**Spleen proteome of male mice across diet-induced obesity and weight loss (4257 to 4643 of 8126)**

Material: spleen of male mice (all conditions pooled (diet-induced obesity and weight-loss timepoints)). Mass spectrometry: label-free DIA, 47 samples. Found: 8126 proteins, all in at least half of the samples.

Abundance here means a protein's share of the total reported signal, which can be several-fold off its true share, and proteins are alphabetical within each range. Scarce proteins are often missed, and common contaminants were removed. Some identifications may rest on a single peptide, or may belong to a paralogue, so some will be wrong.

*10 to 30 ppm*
Aaas, Aladin
Aass, Alpha-aminoadipic semialdehyde synthase, mitochondrial
Abca9, ATP-binding cassette sub-family A member 9
Abcb4, Phosphatidylcholine translocator ABCB4
Abcg1, ATP-binding cassette sub-family G member 1
Acad8, Isobutyryl-CoA dehydrogenase, mitochondrial
Adipoq, Adiponectin
Afdn, Afadin
Agap2, Arf-GAP with GTPase, ANK repeat and PH domain-containing protein 2
Akap9, A-kinase anchor protein 9
Alas2, 5-aminolevulinate synthase, erythroid-specific, mitochondrial
Aldoc, Fructose-bisphosphate aldolase C
Alkbh5, RNA demethylase ALKBH5
Alox15, Polyunsaturated fatty acid lipoxygenase ALOX15
Ankmy2, Ankyrin repeat and MYND domain-containing protein 2
Aox3, Aldehyde oxidase 3
Ap3m2, AP-3 complex subunit mu-2
Ap3s1, AP-3 complex subunit sigma-1
Apoc3, Apolipoprotein C-III
Arf2, ADP-ribosylation factor 2
Arfgap3, ADP-ribosylation factor GTPase-activating protein 3
Arpin, Arpin
Asap2, Arf-GAP with SH3 domain, ANK repeat and PH domain-containing protein 2
Asf1a, Histone chaperone ASF1A
Atad2, ATPase family AAA domain-containing protein 2
Atf7ip, Activating transcription factor 7-interacting protein 1
Atxn7l3b, Ataxin-7-like protein 3B
Avl9, Late secretory pathway protein AVL9 homolog
Bcs1l, Mitochondrial chaperone BCS1
Becn1, Beclin-1
Bicd2, Protein bicaudal D homolog 2
Blm, RecQ-like DNA helicase BLM
Borcs6, BLOC-1-related complex subunit 6
Brcc3, Lys-63-specific deubiquitinase BRCC36
Brf1, Transcription factor IIIB 90 kDa subunit
Cab39l, Calcium-binding protein 39-like
Cadm4, Cell adhesion molecule 4
Cavin3, Caveolae-associated protein 3
Ccnb1, G2/mitotic-specific cyclin-B1
Ccnk, Cyclin-K
Cd8a, T-cell surface glycoprotein CD8 alpha chain
Cdh5, Cadherin-5
Cdk13, Cyclin-dependent kinase 13
Cdkn2c, Cyclin-dependent kinase 4 inhibitor C
Cebpz, CCAAT/enhancer-binding protein zeta
Cep170, Centrosomal protein of 170 kDa
Cfp, Properdin
Chm, Rab proteins geranylgeranyltransferase component A 1
Ciao2a, Cytosolic iron-sulfur assembly component 2A
Clec3b, Tetranectin
Cln8, Protein CLN8
Clp1, Polyribonucleotide 5'-hydroxyl-kinase Clp1
Cma1, Chymase
Cmklr1, Chemerin-like receptor 1
Cnot11, CCR4-NOT transcription complex subunit 11
Cnot6l, CCR4-NOT transcription complex subunit 6-like
Cnot8, CCR4-NOT transcription complex subunit 8
Cnpy3, Protein canopy homolog 3
Commd8, COMM domain-containing protein 8
Comtd1, Catechol O-methyltransferase domain-containing protein 1
Coq10b, Coenzyme Q-binding protein COQ10 homolog B, mitochondrial
Coq5, 2-methoxy-6-polyprenyl-1,4-benzoquinol methylase, mitochondrial
Cox20, Cytochrome c oxidase assembly protein COX20, mitochondrial
Ctdspl2, CTD small phosphatase-like protein 2
Ctu2, Cytoplasmic tRNA 2-thiolation protein 2
Cyld, Ubiquitin carboxyl-terminal hydrolase CYLD
Dap, Death-associated protein 1
Dapk2, Death-associated protein kinase 2
Dcun1d5, DCN1-like protein 5
Ddx27, Probable ATP-dependent RNA helicase DDX27
Ddx52, Probable ATP-dependent RNA helicase DDX52
Ddx55, ATP-dependent RNA helicase DDX55
Degs1, Sphingolipid delta(4)-desaturase DES1
Dgka, Diacylglycerol kinase alpha
Diablo, Diablo IAP-binding mitochondrial protein
Dnajb2, DnaJ homolog subfamily B member 2
Dnajc24, DnaJ homolog subfamily C member 24
Dock5, Dedicator of cytokinesis protein 5
Dolpp1, Dolichyldiphosphatase 1
Dop1a, Protein DOP1A
Dpagt1, UDP-N-acetylglucosamine--dolichyl-phosphate N-acetylglucosaminephosphotransferase
Dtnbp1, Dysbindin
Dusp23, Dual specificity protein phosphatase 23
Ei24, Etoposide-induced protein 2.4
Eif1a, Eukaryotic translation initiation factor 1A
Emc8, ER membrane protein complex subunit 8
Ephb4, Ephrin type-B receptor 4
Eps8, Epidermal growth factor receptor kinase substrate 8
Ercc2, General transcription and DNA repair factor IIH helicase subunit XPD
Etv6, Transcription factor ETV6
Exoc6, Exocyst complex component 6
Faah, Fatty-acid amide hydrolase 1
Fadd, FAS-associated death domain protein
Fam177a1, Protein FAM177A1
Fancd2, Fanconi anemia group D2 protein homolog
Far1, Fatty acyl-CoA reductase 1
Fbxl8, F-box/LRR-repeat protein 8
Fbxo3, F-box only protein 3
Fcho2, F-BAR domain only protein 2
Fdx1, Adrenodoxin, mitochondrial
Fes, Tyrosine-protein kinase Fes/Fps
Fetub, Fetuin-B
Fhl2, Four and a half LIM domains protein 2
Fkbp10, Peptidyl-prolyl cis-trans isomerase FKBP10
Fmo1, Flavin-containing monooxygenase 1
Fndc3a, Fibronectin type-III domain-containing protein 3A
Fntb, Protein farnesyltransferase subunit beta
Fto, Alpha-ketoglutarate-dependent dioxygenase FTO
Fuca1, Tissue alpha-L-fucosidase
Galnt7, N-acetylgalactosaminyltransferase 7
Gbp5, Guanylate-binding protein 5
Gca, Grancalcin
Gdpd1, Lysophospholipase D GDPD1
Ggact, Gamma-glutamylaminecyclotransferase
Gigyf1, GRB10-interacting GYF protein 1
Glipr1, Glioma pathogenesis-related protein 1
Glmp, Glycosylated lysosomal membrane protein
Gnb1, Guanine nucleotide-binding protein G(I)/G(S)/G(T) subunit beta-1
Gng11, Guanine nucleotide-binding protein G(I)/G(S)/G(O) subunit gamma-11
Golph3l, Golgi phosphoprotein 3-like
Gosr2, Golgi SNAP receptor complex member 2
Gpaa1, GPI-anchor transamidase component GPAA1
Grm1, Metabotropic glutamate receptor 1
Gtf3c1, General transcription factor 3C polypeptide 1
Gtf3c5, General transcription factor 3C polypeptide 5
Gypc, Glycophorin-C
Gzmb, Granzyme B(G,H)
Hccs, Holocytochrome c-type synthase
Hemk2, Methyltransferase HEMK2
Hexim1, Protein HEXIM1
Hnmt, Histamine N-methyltransferase
Hras, GTPase HRas
Hspa13, Heat shock 70 kDa protein 13
Hycc1, Hyccin
Il18, Interleukin-18
Imp3, U3 small nucleolar ribonucleoprotein protein IMP3
Imp4, U3 small nucleolar ribonucleoprotein protein IMP4
Ing5, Inhibitor of growth protein 5
Inmt, Indolethylamine N-methyltransferase
Inpp5k, Inositol polyphosphate 5-phosphatase K
Ints1, Integrator complex subunit 1
Ints10, Integrator complex subunit 10
Ints6, Integrator complex subunit 6
Ints9, Integrator complex subunit 9
Itga5, Integrin alpha-5
Itprid2, Protein ITPRID2
Ivns1abp, Influenza virus NS1A-binding protein homolog
Jade2, E3 ubiquitin-protein ligase Jade-2
Kat8, Histone acetyltransferase KAT8
Kdelr1, ER lumen protein-retaining receptor 1
Kdr, Vascular endothelial growth factor receptor 2
Kgd4, Alpha-ketoglutarate dehydrogenase component 4
Kif2c, Kinesin-like protein KIF2C
Kif5c, Kinesin heavy chain isoform 5C
Lars2, Probable leucine--tRNA ligase, mitochondrial
Lat, Linker for activation of T-cells family member 1
Leo1, RNA polymerase-associated protein LEO1
Lpar1, Lysophosphatidic acid receptor 1
LRWD1, Leucine-rich repeat and WD repeat-containing protein 1
Ltbp4, Latent-transforming growth factor beta-binding protein 4
Ly75, Lymphocyte antigen 75
Mak16, Protein MAK16 homolog
Man1b1, Endoplasmic reticulum mannosyl-oligosaccharide 1,2-alpha-mannosidase
Mcoln3, Mucolipin-3
Mcpt8, Mast cell protease 8
Meaf6, Chromatin modification-related protein MEAF6
Med23, Mediator of RNA polymerase II transcription subunit 23
Mfn2, Mitofusin-2
Mier1, Mesoderm induction early response protein 1
Mocs2, Molybdopterin synthase sulfur carrier subunit
Morf4l2, Mortality factor 4-like protein 2
Mov10, Putative helicase MOV-10
Mphosph10, U3 small nucleolar ribonucleoprotein protein MPP10
Mrpl14, Large ribosomal subunit protein uL14m
Mrpl17, Large ribosomal subunit protein bL17m
Mrpl2, Large ribosomal subunit protein uL2m
Mrpl3, Large ribosomal subunit protein uL3m
Mrpl34, Large ribosomal subunit protein bL34m
Mrps14, Small ribosomal subunit protein uS14m
Mrps18a, Large ribosomal subunit protein mL66
Mrps21, Small ribosomal subunit protein bS21m
Mrps33, Small ribosomal subunit protein mS33
Mrrf, Ribosome-recycling factor, mitochondrial
Mtmr1, Phosphatidylinositol-3-phosphate phosphatase MTMR1
Mtmr3, Phosphatidylinositol-3,5-bisphosphate 3-phosphatase MTMR3
Mtss1, Protein MTSS 1
Mxra7, Matrix-remodeling-associated protein 7
Myl4, Myosin light chain 4
Naalad2, N-acetylated-alpha-linked acidic dipeptidase 2
Nab2, NGFI-A-binding protein 2
Nanp, N-acylneuraminate-9-phosphatase
Ncam1, Neural cell adhesion molecule 1
Ncaph, Condensin complex subunit 2
Ndc1, Nucleoporin NDC1
Nle1, Notchless protein homolog 1
Noc2l, Nucleolar complex protein 2 homolog
Nol10, Nucleolar protein 10
Nol11, Nucleolar protein 11
Nr3c1, Glucocorticoid receptor
Nrde2, Nuclear exosome regulator NRDE2
Nsa2, Ribosome biogenesis protein NSA2 homolog
Nsd3, Histone-lysine N-methyltransferase NSD3
Nsdhl, Sterol-4-alpha-carboxylate 3-dehydrogenase, decarboxylating
Nsmaf, Protein FAN
Ntan1, Protein N-terminal asparagine amidohydrolase
Nudt19, Acyl-coenzyme A diphosphatase NUDT19
Opa3, Optic atrophy 3 protein homolog
Osbpl5, Oxysterol-binding protein-related protein 5
Otc, Ornithine transcarbamylase, mitochondrial
P01807, Ig heavy chain V region X44
P01851, T-cell receptor beta-2 chain C region
P2ry13, P2Y purinoceptor 13
P4ha1, Prolyl 4-hydroxylase subunit alpha-1
Paip2, Polyadenylate-binding protein-interacting protein 2
Papss2, Bifunctional 3'-phosphoadenosine 5'-phosphosulfate synthase 2
Parp4, Protein mono-ADP-ribosyltransferase PARP4
Pbrm1, Protein polybromo-1
Pctp, Phosphatidylcholine transfer protein
Pcyox1l, Prenylcysteine oxidase 1-like
Pdcl, Phosducin-like protein
Pex5, Peroxisomal targeting signal 1 receptor
Pgc, Gastricsin
Pgghg, Protein-glucosylgalactosylhydroxylysine glucosidase
Phf8, Histone lysine demethylase PHF8
Pik3cg, Phosphatidylinositol 4,5-bisphosphate 3-kinase catalytic subunit gamma isoform
Plcl2, Inactive phospholipase C-like protein 2
Plekho1, Pleckstrin homology domain-containing family O member 1
Plscr3, Phospholipid scramblase 3
Poglut3, Protein O-glucosyltransferase 3
Pola2, DNA polymerase alpha subunit B
Polb, DNA polymerase beta
Polr3f, DNA-directed RNA polymerase III subunit RPC6
Pon1, Serum paraoxonase/arylesterase 1
Ppip5k2, Inositol hexakisphosphate and diphosphoinositol-pentakisphosphate kinase 2
Ppp1r11, E3 ubiquitin-protein ligase PPP1R11
Ppp1r12c, Protein phosphatase 1 regulatory subunit 12C
Prex2, Phosphatidylinositol 3,4,5-trisphosphate-dependent Rac exchanger 2 protein
Prim2, DNA primase large subunit
Prkab2, 5'-AMP-activated protein kinase subunit beta-2
Prkg1, cGMP-dependent protein kinase 1
Prrc2a, Protein PRRC2A
Psme4, Proteasome activator complex subunit 4
Ptpn7, Tyrosine-protein phosphatase non-receptor type 7
Q8VE95, UPF0598 protein C8orf82 homolog
Q9CRC3, UPF0235 protein C15orf40 homolog
Qpctl, Glutaminyl-peptide cyclotransferase-like protein
Qrich1, Transcriptional regulator QRICH1
Qsox1, Sulfhydryl oxidase 1
Rab12, Ras-related protein Rab-12
Rab29, Ras-related protein Rab-7L1
Rabgef1, Rab5 GDP/GTP exchange factor
Ralbp1, RalA-binding protein 1
Ralgapb, Ral GTPase-activating protein subunit beta
Rasip1, Ras-interacting protein 1
Rbck1, RanBP-type and C3HC4-type zinc finger-containing protein 1
Rbm27, RNA-binding protein 27
Rbm5, RNA-binding protein 5
Rbm7, RNA-binding protein 7
Rbpj, Recombining binding protein suppressor of hairless
Rcor1, REST corepressor 1
Relb, Transcription factor RelB
Rgs19, Regulator of G-protein signaling 19
Ric8b, Chaperone Ric-8B
Rimoc1, RAB7A-interacting MON1-CCZ1 complex subunit 1
Rnaseh2b, Ribonuclease H2 subunit B
Rnaseh2c, Ribonuclease H2 subunit C
Rnf121, E3 ubiquitin ligase Rnf121
Rnf40, E3 ubiquitin-protein ligase BRE1B
Robo1, Roundabout homolog 1
Romo1, Reactive oxygen species modulator 1
Rpp38, Ribonuclease P protein subunit p38
Rps19bp1, Active regulator of SIRT1
Rps6kb1, Ribosomal protein S6 kinase beta-1
Rps6kb2, Ribosomal protein S6 kinase beta-2
Rptor, Regulatory-associated protein of mTOR
Rrm2, Ribonucleoside-diphosphate reductase subunit M2
Rsad2, S-adenosylmethionine-dependent nucleotide dehydratase RSAD2
Rtn1, Reticulon-1
Rufy3, Protein RUFY3
Runx1, Runt-related transcription factor 1
Sacs, Sacsin
Sap30l, Histone deacetylase complex subunit SAP30L
Scamp1, Secretory carrier-associated membrane protein 1
Scyl1, N-terminal kinase-like protein
Sdad1, Protein SDA1 homolog
Selenoo, Protein adenylyltransferase SelO, mitochondrial
Selenow, Selenoprotein W
Sema4b, Semaphorin-4B
Sephs2, Selenide, water dikinase 2
Serinc3, Serine incorporator 3
Serpina1c, Alpha-1-antitrypsin 1-3
Sgce, Epsilon-sarcoglycan
Shpk, Sedoheptulokinase
Siglec10, Sialic acid-binding Ig-like lectin 10
Sil1, Nucleotide exchange factor SIL1
Slc16a10, Monocarboxylate transporter 10
Slc25a22, Mitochondrial glutamate carrier 1
Slc25a51, Mitochondrial nicotinamide adenine dinucleotide transporter SLC25A51
Slc30a5, Proton-coupled zinc antiporter SLC30A5
Slc35b2, Adenosine 3'-phospho 5'-phosphosulfate transporter 1
Slc35c1, GDP-fucose transporter 1
Slc44a1, Choline transporter-like protein 1
Slc8a1, Sodium/calcium exchanger 1
Smc5, Structural maintenance of chromosomes protein 5
Smim1, Small integral membrane protein 1
Smtn, Smoothelin
Snca, Alpha-synuclein
Sncg, Gamma-synuclein
Snupn, Snurportin-1
Snx30, Sorting nexin-30
Spast, Spastin
Sphk1, Sphingosine kinase 1
Spi1, Transcription factor PU.1
Srbd1, S1 RNA-binding domain-containing protein 1
Srd5a3, Polyprenal reductase
Srgn, Serglycin
Stx16, Syntaxin-16
Svil, Supervillin
Syf2, Pre-mRNA-splicing factor SYF2
Synpo, Synaptopodin
Szt2, KICSTOR complex protein SZT2
Tars2, Threonine--tRNA ligase, mitochondrial
Tbp, TATA-box-binding protein
Tbpl1, TATA box-binding protein-like 1
Tcp11l2, T-complex protein 11-like protein 2
Terf2, Telomeric repeat-binding factor 2
Terf2ip, Telomeric repeat-binding factor 2-interacting protein 1
Tex261, Protein TEX261
Themis, Protein THEMIS
Thg1l, Probable tRNA(His) guanylyltransferase
Timm22, Mitochondrial import inner membrane translocase subunit Tim22
Timm29, Mitochondrial import inner membrane translocase subunit Tim29
Tma16, Translation machinery-associated protein 16
Tmem106a, Transmembrane protein 106A
Tmem179b, Transmembrane protein 179B
Tmem245, Transmembrane protein 245
Tmem256, Transmembrane protein 256
Tmem63a, Mechanosensitive cation channel TMEM63A
Tmub1, Transmembrane and ubiquitin-like domain-containing protein 1
Tppp, Tubulin polymerization-promoting protein
Tppp3, Tubulin polymerization-promoting protein family member 3
Trac, T-cell receptor alpha chain constant
Traf1, TNF receptor-associated factor 1
Traf2, TNF receptor-associated factor 2
Traf3ip3, TRAF3-interacting JNK-activating modulator
Trappc13, Trafficking protein particle complex subunit 13
Trappc9, Trafficking protein particle complex subunit 9
Tsc22d3, TSC22 domain family protein 3
Tsc22d4, TSC22 domain family protein 4
Tspan14, Tetraspanin-14
Tspan8, Tetraspanin-8
Ttc1, Tetratricopeptide repeat protein 1
Ttc39b, Tetratricopeptide repeat protein 39B
Ttc5, Tetratricopeptide repeat protein 5
Txn2, Thioredoxin, mitochondrial
Uap1, UDP-N-acetylhexosamine pyrophosphorylase
Ube3c, Ubiquitin-protein ligase E3C
Uck1, Uridine-cytidine kinase 1
Uhrf2, E3 ubiquitin-protein ligase UHRF2
Urm1, Ubiquitin-related modifier 1
Use1, Vesicle transport protein USE1
Usp25, Ubiquitin carboxyl-terminal hydrolase 25
Utp3, Something about silencing protein 10
Utp6, U3 small nucleolar RNA-associated protein 6 homolog
Virma, Protein virilizer homolog
Vmp1, Vacuole membrane protein 1
Wapl, Wings apart-like protein homolog
Wdr3, WD repeat-containing protein 3
Wdr4, tRNA (guanine-N(7)-)-methyltransferase non-catalytic subunit WDR4
Wdr55, WD repeat-containing protein 55
Wdr6, tRNA (34-2'-O)-methyltransferase regulator WDR6
Wdr70, WD repeat-containing protein 70
Wdr75, WD repeat-containing protein 75
Wdr76, WD repeat-containing protein 76
Whr1, Winged helix repair factor 1
Wwp1, NEDD4-like E3 ubiquitin-protein ligase WWP1
Ythdc1, YTH domain-containing protein 1
Ythdf3, YTH domain-containing family protein 3
Zc3h14, Zinc finger CCCH domain-containing protein 14
Zc3h4, Zinc finger CCCH domain-containing protein 4
Zfpl1, Zinc finger protein-like 1
Zmiz1, Zinc finger MIZ domain-containing protein 1
Zmym2, Zinc finger MYM-type protein 2
Znf326, DBIRD complex subunit ZNF326
Znfx1, NFX1-type zinc finger-containing protein 1
Zw10, Centromere/kinetochore protein zw10 homolog
Zzef1, Zinc finger ZZ-type and EF-hand domain-containing protein 1